## HHIPL2 HHIP-like protein 2 in Homo sapiens

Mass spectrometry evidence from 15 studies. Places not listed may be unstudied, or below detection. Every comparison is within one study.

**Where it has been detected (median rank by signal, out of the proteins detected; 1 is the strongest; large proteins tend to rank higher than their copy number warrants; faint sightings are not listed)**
  inner annulus fibrosus | rank 73 of 970 (1 study)
  outer annulus fibrosus | rank 100 of 1500 (1 study)
  NP/inner annulus fibrosus | rank 89 of 990 (1 study)
  nucleus pulposus | rank 94 of 830 (1 study)
  intervertebral disc | rank 260 of 1400 (1 study)
  articular cartilage | rank 220 of 630 (3 studies, 140 to 1400)
  cartilage chondrocytes | rank 1000 of 3100 (1 study)
  H4 cells | rank 3300 of 5100 (1 study)
  articular chondrocytes | rank 4900 of 7200 (1 study)

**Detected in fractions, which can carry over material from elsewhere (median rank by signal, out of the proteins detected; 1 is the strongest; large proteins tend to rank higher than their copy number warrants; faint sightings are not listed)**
  UM-UC-3 cells, extracellular matrix | rank 170 of 650 (1 study)

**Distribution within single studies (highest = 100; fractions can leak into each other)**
  NCI-H1437 cells culture medium 100

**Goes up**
  10 mM FAC with copper vs untreated [human Huh7 hepatoma cells]: 1.9-fold (n=4)
  10 mM FAC with copper vs 10 mM FAC alone [human Huh7 hepatoma cells]: 2.4-fold (n=4)
  RMC-7977 (24 h) vs DMSO [human PANC-1 pancreatic cancer cells]: 1.6-fold (n=3)
  RMC-7977 (168 h) vs DMSO [human PANC-1 pancreatic cancer cells]: 2.7-fold (n=3)

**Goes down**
  A. baumannii outer membrane vesicles (100 μg/ml, 3 h) vs PBS [human A549 lung epithelial cells]: 1.6-fold (n=5)
  influenza A virus infection (18 h) vs mock [human A549 cells]: quantified only in mock (n=3)
  squamous cell carcinoma vs adenocarcinoma [early-stage non-small cell lung cancer tumours]: 2-fold (n=32)